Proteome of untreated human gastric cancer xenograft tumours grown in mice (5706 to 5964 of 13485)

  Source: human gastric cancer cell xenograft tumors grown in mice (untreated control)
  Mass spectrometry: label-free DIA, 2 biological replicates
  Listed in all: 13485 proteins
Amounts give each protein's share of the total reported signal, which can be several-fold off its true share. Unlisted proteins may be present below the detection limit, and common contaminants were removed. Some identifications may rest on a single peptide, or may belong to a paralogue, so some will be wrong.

5706. Transmembrane protein 14C (TMEM14C) from Homo sapiens	16 ppm
5707. Arginyl-tRNA--protein transferase 1 (ATE1) from Homo sapiens	16 ppm
5708. UV excision repair protein RAD23 homolog B (Rad23b) from Mus musculus	16 ppm
5709. Lysine--tRNA ligase (Kars1) from Mus musculus	16 ppm
5710. Tubulin--tyrosine ligase (TTL) from Homo sapiens	16 ppm
5711. Dual specificity protein phosphatase 3 (Dusp3) from Mus musculus	16 ppm
5712. Chromatin-remodeling ATPase INO80 (INO80) from Homo sapiens	16 ppm
5713. RNA polymerase-associated protein CTR9 homolog (CTR9) from Homo sapiens	16 ppm
5714. RNA polymerase II subunit A C-terminal domain phosphatase (CTDP1) from Homo sapiens	16 ppm
5715. Ubiquitin-related modifier 1 (URM1) from Homo sapiens	16 ppm
5716. Protein ARK2N (ARK2N) from Homo sapiens	16 ppm
5717. Mitochondrial import inner membrane translocase subunit Tim17-B (TIMM17B) from Homo sapiens	16 ppm
5718. AP-3 complex subunit delta-1 (Ap3d1) from Mus musculus	16 ppm
5719. RNA-binding protein 33 (RBM33) from Homo sapiens	16 ppm
5720. Microprocessor complex subunit DGCR8 (DGCR8) from Homo sapiens	16 ppm
5721. Multidrug resistance-associated protein 1 (ABCC1) from Homo sapiens	16 ppm
5722. Nuclear envelope pore membrane protein POM 121C (POM121C) from Homo sapiens	16 ppm
5723. Regulator of G-protein signaling 17 (RGS17) from Homo sapiens	16 ppm
5724. CD9 antigen (Cd9) from Mus musculus	16 ppm
5725. Cell division cycle protein 20 homolog (CDC20) from Homo sapiens	16 ppm
5726. Beta-arrestin-2 (Arrb2) from Mus musculus	16 ppm
5727. Nuclear pore complex protein Nup88 (Nup88) from Mus musculus	16 ppm
5728. Retinoid-inducible serine carboxypeptidase (SCPEP1) from Homo sapiens	16 ppm
5729. Plexin-A1 (PLXNA1) from Homo sapiens	16 ppm
5730. 28S rRNA (uridine-N(3))-methyltransferase (SPOUT1) from Homo sapiens	16 ppm
5731. ATP-binding cassette sub-family C member 3 (Abcc3) from Mus musculus	16 ppm
5732. Hypoxia-inducible factor 1-alpha inhibitor (HIF1AN) from Homo sapiens	16 ppm
5733. Peroxisomal membrane protein 11B (PEX11B) from Homo sapiens	16 ppm
5734. Peroxisomal acyl-coenzyme A oxidase 3 (ACOX3) from Homo sapiens	16 ppm
5735. Heat shock 70 kDa protein 1B (Hspa1b/Hspa1a) from Mus musculus	16 ppm
5736. Chromatin assembly factor 1 subunit B (CHAF1B) from Homo sapiens	16 ppm
5737. Protein S100-A2 (S100A2) from Homo sapiens	16 ppm
5738. MHC class II regulatory factor RFX1 (RFX1) from Homo sapiens	16 ppm
5739. Mediator of RNA polymerase II transcription subunit 4 (MED4) from Homo sapiens	16 ppm
5740. Sodium channel and clathrin linker 1 (Sclt1) from Mus musculus	16 ppm
5741. Metalloproteinase inhibitor 1 (TIMP1) from Homo sapiens	16 ppm
5742. Retinol-binding protein 1 (RBP1) from Homo sapiens	16 ppm
5743. Protein VAC14 homolog (Vac14) from Mus musculus	16 ppm
5744. 3-oxoacyl-[acyl-carrier-protein] synthase, mitochondrial (OXSM) from Homo sapiens	16 ppm
5745. Tubulin-specific chaperone cofactor E-like protein (TBCEL) from Homo sapiens	16 ppm
5746. Glutathione peroxidase 7 (Gpx7) from Mus musculus	16 ppm
5747. Elongator complex protein 2 (ELP2) from Homo sapiens	16 ppm
5748. Mitochondrial peptide methionine sulfoxide reductase (MSRA) from Homo sapiens	16 ppm
5749. Multifunctional methyltransferase subunit TRM112-like protein (Trmt112) from Mus musculus	16 ppm
5750. Tapasin-related protein (TAPBPL) from Homo sapiens	16 ppm
5751. Transmembrane and ubiquitin-like domain-containing protein 1 (TMUB1) from Homo sapiens	16 ppm
5752. Far upstream element-binding protein 1 (Fubp1) from Mus musculus	16 ppm
5753. Tonsoku-like protein (TONSL) from Homo sapiens	16 ppm
5754. E3 ubiquitin-protein ligase ZNF598 (Znf598) from Mus musculus	16 ppm
5755. Interferon regulatory factor 2-binding protein 1 (IRF2BP1) from Homo sapiens	16 ppm
5756. Annexin A11 (Anxa11) from Mus musculus	16 ppm
5757. Ragulator complex protein LAMTOR5 (LAMTOR5) from Homo sapiens	16 ppm
5758. Kelch-like protein 9 (KLHL9) from Homo sapiens	16 ppm
5759. RUS family member 1 (RUSF1) from Homo sapiens	16 ppm
5760. Protein FAM76A (FAM76A) from Homo sapiens	16 ppm
5761. Transcription factor 19-like protein (Tcf19) from Mus musculus	16 ppm
5762. 1-phosphatidylinositol 4,5-bisphosphate phosphodiesterase gamma-1 (Plcg1) from Mus musculus	16 ppm
5763. Transmembrane glycoprotein NMB (GPNMB) from Homo sapiens	16 ppm
5764. NADH dehydrogenase [ubiquinone] flavoprotein 1, mitochondrial (Ndufv1) from Mus musculus	16 ppm
5765. PCI domain-containing protein 2 (PCID2) from Homo sapiens	16 ppm
5766. Phosphatidate cytidylyltransferase 2 (CDS2) from Homo sapiens	16 ppm
5767. Obscurin (Obscn) from Mus musculus	16 ppm
5768. Sushi repeat-containing protein SRPX (SRPX) from Homo sapiens	16 ppm
5769. E3 ubiquitin-protein ligase TRIM36 (TRIM36) from Homo sapiens	16 ppm
5770. Rab5 GDP/GTP exchange factor (RABGEF1) from Homo sapiens	16 ppm
5771. Protein PRRC2B (PRRC2B) from Homo sapiens	16 ppm
5772. Threonine--tRNA ligase, mitochondrial (TARS2) from Homo sapiens	16 ppm
5773. Protein ABHD15 (ABHD15) from Homo sapiens	16 ppm
5774. Beta-galactosidase (Glb1) from Mus musculus	16 ppm
5775. Sodium bicarbonate cotransporter 3 (SLC4A7) from Homo sapiens	16 ppm
5776. D-3-phosphoglycerate dehydrogenase (PHGDH) from Homo sapiens	16 ppm
5777. Oxidoreductase NAD-binding domain-containing protein 1 (OXNAD1) from Homo sapiens	16 ppm
5778. Endonuclease G, mitochondrial (ENDOG) from Homo sapiens	16 ppm
5779. ATP-dependent RNA helicase DHX33 (DHX33) from Homo sapiens	16 ppm
5780. Abscission/NoCut checkpoint regulator (ZFYVE19) from Homo sapiens	16 ppm
5781. Propionyl-CoA carboxylase beta chain, mitochondrial (PCCB) from Homo sapiens	16 ppm
5782. Cell division cycle-associated protein 4 (CDCA4) from Homo sapiens	16 ppm
5783. Protein-L-isoaspartate O-methyltransferase domain-containing protein 1 (PCMTD1) from Homo sapiens	16 ppm
5784. Protein ecdysoneless homolog (ECD) from Homo sapiens	16 ppm
5785. Transmembrane protein 65 (TMEM65) from Homo sapiens	16 ppm
5786. Protein disulfide isomerase CRELD2 (CRELD2) from Homo sapiens	16 ppm
5787. Phosphatidate phosphatase LPIN2 (LPIN2) from Homo sapiens	16 ppm
5788. Collagen alpha-1(XIII) chain (Col13a1) from Mus musculus	16 ppm
5789. Microtubule-actin cross-linking factor 1, isoforms 1/2/3/4 (Macf1) from Mus musculus	16 ppm
5790. Small ribosomal subunit protein uS5m (MRPS5) from Homo sapiens	16 ppm
5791. Protein YIPF5 (YIPF5) from Homo sapiens	16 ppm
5792. BRISC complex subunit Abraxas 2 (ABRAXAS2) from Homo sapiens	16 ppm
5793. START domain-containing protein 10 (STARD10) from Homo sapiens	16 ppm
5794. Tensin-3 (Tns3) from Mus musculus	16 ppm
5795. Zinc finger protein ubi-d4 (DPF2) from Homo sapiens	16 ppm
5796. Rho GTPase-activating protein 45 (Arhgap45) from Mus musculus	16 ppm
5797. E3 ubiquitin-protein ligase AMFR (AMFR) from Homo sapiens	16 ppm
5798. Squalene synthase (FDFT1) from Homo sapiens	16 ppm
5799. Coiled-coil and C2 domain-containing protein 1A (Cc2d1a) from Mus musculus	16 ppm
5800. Electron transfer flavoprotein-ubiquinone oxidoreductase, mitochondrial (ETFDH) from Homo sapiens	16 ppm
5801. TRPM8 channel-associated factor 1 (TCAF1) from Homo sapiens	16 ppm
5802. Ragulator complex protein LAMTOR1 (Lamtor1) from Mus musculus	16 ppm
5803. Endoplasmic reticulum metallopeptidase 1 (ERMP1) from Homo sapiens	16 ppm
5804. P2X purinoceptor 4 (P2rx4) from Mus musculus	16 ppm
5805. Cell surface glycoprotein CD200 receptor 1 (Cd200r1) from Mus musculus	16 ppm
5806. Lysosomal alpha-glucosidase (GAA) from Homo sapiens	16 ppm
5807. Tigger transposable element derived 5 (Tigd5) from Mus musculus	16 ppm
5808. DNA-directed RNA polymerases I and III subunit RPAC2 (POLR1D) from Homo sapiens	16 ppm
5809. Glutamyl-tRNA(Gln) amidotransferase subunit A, mitochondrial (QRSL1) from Homo sapiens	16 ppm
5810. N-acyl-aromatic-L-amino acid amidohydrolase (carboxylate-forming) (Acy3) from Mus musculus	16 ppm
5811. Tubulin-specific chaperone D (Tbcd) from Mus musculus	16 ppm
5812. Fibronectin type-III domain-containing protein 3A (Fndc3a) from Mus musculus	16 ppm
5813. Ubiquitin carboxyl-terminal hydrolase 4 (USP4) from Homo sapiens	16 ppm
5814. Zinc finger protein 428 (ZNF428) from Homo sapiens	16 ppm
5815. Formin-like protein 2 (Fmnl2) from Mus musculus	16 ppm
5816. Ragulator complex protein LAMTOR5 (Lamtor5) from Mus musculus	16 ppm
5817. GTP-binding protein 10 (GTPBP10) from Homo sapiens	16 ppm
5818. Protein mono-ADP-ribosyltransferase PARP12 (PARP12) from Homo sapiens	16 ppm
5819. Protein mono-ADP-ribosyltransferase PARP14 (Parp14) from Mus musculus	16 ppm
5820. Ras GTPase-activating-like protein IQGAP3 (IQGAP3) from Homo sapiens	16 ppm
5821. Polycomb protein SUZ12 (SUZ12) from Homo sapiens	16 ppm
5822. Probable RNA polymerase II nuclear localization protein SLC7A6OS (SLC7A6OS) from Homo sapiens	16 ppm
5823. Pogo transposable element with ZNF domain (POGZ) from Homo sapiens	16 ppm
5824. Bifunctional glutamate/proline--tRNA ligase (Eprs1) from Mus musculus	16 ppm
5825. DENN domain-containing protein 4C (Dennd4c) from Mus musculus	16 ppm
5826. tRNA pseudouridine synthase-like 1 (PUSL1) from Homo sapiens	16 ppm
5827. Nucleolar protein 9 (NOP9) from Homo sapiens	16 ppm
5828. Pre-mRNA-splicing factor 38B (Prpf38b) from Mus musculus	16 ppm
5829. Ufm1-specific protease 2 (UFSP2) from Homo sapiens	16 ppm
5830. Cyclin-dependent kinase 7 (CDK7) from Homo sapiens	16 ppm
5831. Motile sperm domain-containing protein 2 (MOSPD2) from Homo sapiens	16 ppm
5832. Cytochrome c oxidase copper chaperone (COX17) from Homo sapiens	16 ppm
5833. Parkinson disease protein 7 homolog (Park7) from Mus musculus	16 ppm
5834. Metalloreductase STEAP2 (STEAP2) from Homo sapiens	16 ppm
5835. Proline-rich protein 11 (PRR11) from Homo sapiens	16 ppm
5836. Exosome complex component RRP40 (EXOSC3) from Homo sapiens	16 ppm
5837. Ribosomal RNA-processing protein 8 (RRP8) from Homo sapiens	16 ppm
5838. Cold shock domain-containing protein E1 (Csde1) from Mus musculus	16 ppm
5839. Lysosomal acid phosphatase (Acp2) from Mus musculus	16 ppm
5840. ATP synthase mitochondrial F1 complex assembly factor 2 (ATPAF2) from Homo sapiens	16 ppm
5841. Histone-lysine N-methyltransferase EZH2 (EZH2) from Homo sapiens	16 ppm
5842. Membrane-bound glycerophospholipid O-acyltransferase 2 (MBOAT2) from Homo sapiens	16 ppm
5843. Epididymis-specific alpha-mannosidase (Man2b2) from Mus musculus	16 ppm
5844. RNA-binding protein 6 (RBM6) from Homo sapiens	16 ppm
5845. TNFAIP3-interacting protein 1 (TNIP1) from Homo sapiens	16 ppm
5846. Xylulose kinase (XYLB) from Homo sapiens	16 ppm
5847. Collagen alpha-2(VI) chain (COL6A2) from Homo sapiens	16 ppm
5848. Ubiquitin thioesterase otulin (OTULIN) from Homo sapiens	16 ppm
5849. HLA class II histocompatibility antigen, DR alpha chain (HLA-DRA) from Homo sapiens	16 ppm
5850. UDP-glucose:glycoprotein glucosyltransferase 2 (UGGT2) from Homo sapiens	16 ppm
5851. Phosphatidate phosphatase LPIN1 (LPIN1) from Homo sapiens	16 ppm
5852. Fanconi anemia group D2 protein (FANCD2) from Homo sapiens	16 ppm
5853. Protein mono-ADP-ribosyltransferase PARP9 (PARP9) from Homo sapiens	16 ppm
5854. tRNA (guanine(26)-N(2))-dimethyltransferase (Trmt1) from Mus musculus	16 ppm
5855. Zinc finger homeobox protein 4 (ZFHX4) from Homo sapiens	16 ppm
5856. Pyridoxine-5'-phosphate oxidase (Pnpo) from Mus musculus	16 ppm
5857. Armadillo-like helical domain-containing protein 3 (ARMH3) from Homo sapiens	16 ppm
5858. NADH dehydrogenase [ubiquinone] 1 alpha subcomplex subunit 9, mitochondrial (Ndufa9) from Mus musculus	16 ppm
5859. AP-4 complex subunit sigma-1 (AP4S1) from Homo sapiens	16 ppm
5860. Iron-sulfur cluster assembly 2 homolog, mitochondrial (ISCA2) from Homo sapiens	16 ppm
5861. Protein SCO2 homolog, mitochondrial (SCO2) from Homo sapiens	16 ppm
5862. Paired amphipathic helix protein Sin3b (SIN3B) from Homo sapiens	16 ppm
5863. Protein CUSTOS (CUSTOS) from Homo sapiens	16 ppm
5864. Nesprin-3 (Syne3) from Mus musculus	16 ppm
5865. Deoxyhypusine synthase (DHPS) from Homo sapiens	16 ppm
5866. Trafficking protein particle complex subunit 10 (TRAPPC10) from Homo sapiens	16 ppm
5867. E3 ubiquitin-protein ligase Hakai (CBLL1) from Homo sapiens	16 ppm
5868. Probable RNA-binding protein EIF1AD (EIF1AD) from Homo sapiens	16 ppm
5869. Arf-GAP with Rho-GAP domain, ANK repeat and PH domain-containing protein 1 (Arap1) from Mus musculus	16 ppm
5870. Eukaryotic elongation factor 2 kinase (EEF2K) from Homo sapiens	16 ppm
5871. Alpha-ketoglutarate-dependent dioxygenase alkB homolog 4 (ALKBH4) from Homo sapiens	16 ppm
5872. Lymphoid-specific helicase (HELLS) from Homo sapiens	16 ppm
5873. Receptor-type tyrosine-protein phosphatase gamma (PTPRG) from Homo sapiens	16 ppm
5874. Inosine-5'-monophosphate dehydrogenase 1 (IMPDH1) from Homo sapiens	15 ppm
5875. Serine hydrolase BPHL (Bphl) from Mus musculus	15 ppm
5876. Uncharacterized protein C6orf47 (C6orf47) from Homo sapiens	15 ppm
5877. Small kinetochore-associated protein (KNSTRN) from Homo sapiens	15 ppm
5878. Spermatogenesis-associated serine-rich protein 2 (SPATS2) from Homo sapiens	15 ppm
5879. Sideroflexin-3 (Sfxn3) from Mus musculus	15 ppm
5880. DNA-directed RNA polymerase, mitochondrial (POLRMT) from Homo sapiens	15 ppm
5881. Eukaryotic translation initiation factor 3 subunit B (Eif3b) from Mus musculus	15 ppm
5882. Glycylpeptide N-tetradecanoyltransferase 2 (NMT2) from Homo sapiens	15 ppm
5883. Histone-lysine N-methyltransferase MECOM (MECOM) from Homo sapiens	15 ppm
5884. Guided entry of tail-anchored proteins factor CAMLG (CAMLG) from Homo sapiens	15 ppm
5885. Transmembrane protein 164 (TMEM164) from Homo sapiens	15 ppm
5886. Armadillo repeat-containing protein 6 (Armc6) from Mus musculus	15 ppm
5887. Melanoma-associated antigen D1 (MAGED1) from Homo sapiens	15 ppm
5888. Serum amyloid A-1 protein (Saa1) from Mus musculus	15 ppm
5889. Phosphatidylinositol-3,5-bisphosphate 3-phosphatase MTMR2 (MTMR2) from Homo sapiens	15 ppm
5890. Tectonin beta-propeller repeat-containing protein 2 (TECPR2) from Homo sapiens	15 ppm
5891. Kynureninase (KYNU) from Homo sapiens	15 ppm
5892. Copine-3 (Cpne3) from Mus musculus	15 ppm
5893. DNA repair endonuclease XPF (ERCC4) from Homo sapiens	15 ppm
5894. 40-kDa huntingtin-associated protein (F8A1) from Homo sapiens	15 ppm
5895. Myotilin (Myot) from Mus musculus	15 ppm
5896. FAD-dependent oxidoreductase domain-containing protein 1 (FOXRED1) from Homo sapiens	15 ppm
5897. Interferon regulatory factor 2-binding protein 2 (Irf2bp2) from Mus musculus	15 ppm
5898. E3 ubiquitin-protein ligase PPP1R11 (PPP1R11) from Homo sapiens	15 ppm
5899. Zinc finger protein 22 (ZNF22) from Homo sapiens	15 ppm
5900. Sacsin (SACS) from Homo sapiens	15 ppm
5901. E3 ubiquitin-protein ligase MGRN1 (MGRN1) from Homo sapiens	15 ppm
5902. Large ribosomal subunit protein mL39 (Mrpl39) from Mus musculus	15 ppm
5903. 1-acyl-sn-glycerol-3-phosphate acyltransferase gamma (Agpat3) from Mus musculus	15 ppm
5904. E3 SUMO-protein ligase ZNF451 (ZNF451) from Homo sapiens	15 ppm
5905. Zinc finger protein 512 (ZNF512) from Homo sapiens	15 ppm
5906. A-kinase anchor protein 9 (Akap9) from Mus musculus	15 ppm
5907. Neutrophil cytosol factor 1 (Ncf1) from Mus musculus	15 ppm
5908. Apoptotic protease-activating factor 1 (Apaf1) from Mus musculus	15 ppm
5909. Glycerol-3-phosphate dehydrogenase [NAD(+)], cytoplasmic (Gpd1) from Mus musculus	15 ppm
5910. Poly [ADP-ribose] polymerase 2 (PARP2) from Homo sapiens	15 ppm
5911. Centromere protein K (CENPK) from Homo sapiens	15 ppm
5912. Cofilin-2 (Cfl2) from Mus musculus	15 ppm
5913. Serine/threonine-protein kinase TBK1 (TBK1) from Homo sapiens	15 ppm
5914. HAUS augmin-like complex subunit 3 (HAUS3) from Homo sapiens	15 ppm
5915. Enoyl-[acyl-carrier-protein] reductase, mitochondrial (MECR) from Homo sapiens	15 ppm
5916. Cullin-associated NEDD8-dissociated protein 1 (Cand1) from Mus musculus	15 ppm
5917. tRNA wybutosine-synthesizing protein 4 (LCMT2) from Homo sapiens	15 ppm
5918. Arf-GAP with dual PH domain-containing protein 2 (Adap2) from Mus musculus	15 ppm
5919. Serine/Arginine-related protein 53 (RSRC1) from Homo sapiens	15 ppm
5920. N-acetylglucosamine-6-phosphate deacetylase (Amdhd2) from Mus musculus	15 ppm
5921. General transcription factor IIH subunit 3 (GTF2H3) from Homo sapiens	15 ppm
5922. Ran-binding protein 9 (RANBP9) from Homo sapiens	15 ppm
5923. Large ribosomal subunit protein mL64 (GADD45GIP1) from Homo sapiens	15 ppm
5924. Tubulin polymerization-promoting protein family member 3 (Tppp3) from Mus musculus	15 ppm
5925. Dynein light chain roadblock-type 1 (Dynlrb1) from Mus musculus	15 ppm
5926. Histone-lysine N-methyltransferase EHMT2 (EHMT2) from Homo sapiens	15 ppm
5927. Probable tRNA(His) guanylyltransferase (THG1L) from Homo sapiens	15 ppm
5928. Multimerin-2 (Mmrn2) from Mus musculus	15 ppm
5929. Lysophosphatidylserine lipase ABHD12 (ABHD12) from Homo sapiens	15 ppm
5930. Mediator of RNA polymerase II transcription subunit 21 (MED21) from Homo sapiens	15 ppm
5931. Ribonuclease P protein subunit p40 (RPP40) from Homo sapiens	15 ppm
5932. Nuclear factor 1 B-type (NFIB) from Homo sapiens	15 ppm
5933. Nucleotidyltransferase MB21D2 (MB21D2) from Homo sapiens	15 ppm
5934. Eukaryotic translation initiation factor 4E (Eif4e) from Mus musculus	15 ppm
5935. Leucine-rich repeat-containing protein 25 (Lrrc25) from Mus musculus	15 ppm
5936. Coronin-7 (Coro7) from Mus musculus	15 ppm
5937. Heme A synthase COX15 (COX15) from Homo sapiens	15 ppm
5938. Cadherin-9 (Cdh9) from Mus musculus	15 ppm
5939. Dihydroorotate dehydrogenase (quinone), mitochondrial (DHODH) from Homo sapiens	15 ppm
5940. Serine/threonine-protein kinase D1 (PRKD1) from Homo sapiens	15 ppm
5941. Protein PRRC2C (Prrc2c) from Mus musculus	15 ppm
5942. Rap guanine nucleotide exchange factor 1 (RAPGEF1) from Homo sapiens	15 ppm
5943. Protein regulator of cytokinesis 1 (PRC1) from Homo sapiens	15 ppm
5944. CDAN1-interacting nuclease 1 (CDIN1) from Homo sapiens	15 ppm
5945. Ephrin type-B receptor 4 (EPHB4) from Homo sapiens	15 ppm
5946. Adhesion G protein-coupled receptor L2 (ADGRL2) from Homo sapiens	15 ppm
5947. Uncharacterized protein C3orf38 (C3orf38) from Homo sapiens	15 ppm
5948. 5'-AMP-activated protein kinase subunit beta-2 (PRKAB2) from Homo sapiens	15 ppm
5949. 26S proteasome non-ATPase regulatory subunit 4 (Psmd4) from Mus musculus	15 ppm
5950. Heterochromatin protein 1-binding protein 3 (Hp1bp3) from Mus musculus	15 ppm
5951. Interferon regulatory factor 2 (IRF2) from Homo sapiens	15 ppm
5952. Calmodulin-regulated spectrin-associated protein 2 (CAMSAP2) from Homo sapiens	15 ppm
5953. Src substrate cortactin (Cttn) from Mus musculus	15 ppm
5954. Deoxyribose-phosphate aldolase (Dera) from Mus musculus	15 ppm
5955. STAGA complex 65 subunit gamma (SUPT7L) from Homo sapiens	15 ppm
5956. Immunoglobulin kappa chain variable 6-17 (Igkv6-17) from Mus musculus	15 ppm
5957. G-protein coupled receptor-associated protein LMBRD2 (LMBRD2) from Homo sapiens	15 ppm
5958. WASH complex subunit 5 (Washc5) from Mus musculus	15 ppm
5959. Thioredoxin domain-containing protein 12 (Txndc12) from Mus musculus	15 ppm
5960. V-type proton ATPase 16 kDa proteolipid subunit c (ATP6V0C) from Homo sapiens	15 ppm
5961. Protein NEDD1 (NEDD1) from Homo sapiens	15 ppm
5962. Palmitoyl-protein thioesterase 1 (Ppt1) from Mus musculus	15 ppm
5963. COMM domain-containing protein 9 (COMMD9) from Homo sapiens	15 ppm
5964. EARP and GARP complex-interacting protein 1 (Eipr1) from Mus musculus	15 ppm